== SM 43:1 ==

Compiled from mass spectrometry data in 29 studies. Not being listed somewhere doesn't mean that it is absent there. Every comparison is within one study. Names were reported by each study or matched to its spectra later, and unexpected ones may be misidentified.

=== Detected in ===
• blood plasma (Homo sapiens)  9 studies
• blood serum (Homo sapiens)  5 studies
• sciatic nerve (Mus musculus)  3 studies
• blood plasma (Mus musculus)  3 studies
• Huh-7 Lok cells (Homo sapiens)  2 studies
• Huh7 cells (Homo sapiens)  1 study
• pancreatic cyst fluid (Homo sapiens)  1 study
• skeletal muscle (Homo sapiens)  1 study
• muscle (Homo sapiens)  1 study
• prostate (Homo sapiens)  1 study
• umbilical cord blood plasma (Homo sapiens)  1 study
• cord blood plasma (Homo sapiens)  1 study
• kidney (Mus musculus)  1 study
• liver (Mus musculus)  1 study
• dorsal root ganglion (Mus musculus)  1 study
• macrophages (Mus musculus)  1 study
• skeletal muscle (Mus musculus)  1 study
• heart (Mus musculus)  1 study
• blood plasma (Rattus norvegicus)  1 study
• supraspinatus muscle (Rattus norvegicus)  1 study
• distal colon (Rattus norvegicus)  1 study
• colon (Rattus norvegicus)  1 study
• intestinal neoplasm (Rattus norvegicus)  1 study

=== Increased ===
• high-fat diet vs control diet, at 16 weeks — blood plasma of male C57BL/6 mice — 3.4-fold (n=10)
• swim training (4 weeks) vs non-swimming — blood plasma of adult male FVB/N mice — 2.2-fold (n=6)
• fish oil vs no fish oil, without tumor — distal colon of rats — 1.6-fold (n=3)
• border region 3 days after ischemia/reperfusion vs sham control — left ventricle heart tissue of mice — 1.6-fold (n=6)